# Conditioned-medium metabolites of induced neural stem cells from progressive multiple sclerosis versus control donors

Skin fibroblasts from people with progressive multiple sclerosis and from age-matched controls were converted directly into induced neural stem cells. The study proposes that these patient-derived cells are senescent and hypermetabolic, with raised glucose-driven fatty acid and cholesterol synthesis. Cells were cultured in a defined neural medium with 13C-labelled glucose for 24 hours, and the conditioned medium was analysed by LC-MS in negative ion mode.

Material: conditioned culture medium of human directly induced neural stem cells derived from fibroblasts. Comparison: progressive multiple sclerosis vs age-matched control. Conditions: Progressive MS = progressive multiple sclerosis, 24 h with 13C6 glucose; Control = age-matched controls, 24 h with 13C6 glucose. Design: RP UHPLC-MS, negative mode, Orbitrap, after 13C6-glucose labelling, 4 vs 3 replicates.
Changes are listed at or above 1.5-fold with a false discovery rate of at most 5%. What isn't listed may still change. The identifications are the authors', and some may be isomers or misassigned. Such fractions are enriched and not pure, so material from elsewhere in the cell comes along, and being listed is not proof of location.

Of 78 compounds compared, 4 were higher and 3 lower in “Progressive MS” than in “Control”.

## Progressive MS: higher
Malic acid [2.8x]
5-Hydroxyindoleacetic acid [2.1x]
Lactic acid [2x]
gamma-Glutamyl-gamma-aminobutyric acid [1.6x]

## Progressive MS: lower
Sedoheptulose 1-phosphate [14x]
Docosapentaenoic acid [12x]
Docosahexaenoic acid [9.2x]

Lactic and malic acid are higher in medium from patient-derived cells, which fits greater glucose consumption and glycolytic output. Docosahexaenoic and docosapentaenoic acid, which may partly come from components of the culture medium, are much lower. This may reflect greater uptake by the cells rather than reduced release, since the medium reflects both secretion and consumption. The replicates are technical repeats from a small number of donor lines, so donor-to-donor variation also contributes and is not captured by them.